Mus musculus Gm14305 (Novel KRAB box and zinc finger, C2H2 type domain containing protein)

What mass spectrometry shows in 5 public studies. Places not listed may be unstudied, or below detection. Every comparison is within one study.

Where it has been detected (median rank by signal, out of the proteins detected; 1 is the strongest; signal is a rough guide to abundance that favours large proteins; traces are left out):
- posterior presomitic mesoderm  no. 4300 of 7400 (1 study)
- IMG microglial cells  no. 5600 of 8100 (1 study)

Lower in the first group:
- cultured Kras-driven mouse cancer cells (PMXS vector control line) | 24 h starvation vs untreated | 1.4x (n=3)
- mouse embryonic stem cell-derived gastruloids | 48 h vs 0 h | quantified only in 0 h (n=3)
- mouse embryonic stem cell-derived gastruloids | 120 h vs 0 h | quantified only in 0 h (n=3)

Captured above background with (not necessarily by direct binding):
- streptavidin pull-downs after antibody-targeted ProtA-Turbo biotinylation in mouse embryonic stem cells | H3K9me3-targeted ProtA-Turbo vs IgG-targeted control, in Suv39h wild-type cells | 4.2x (n=2)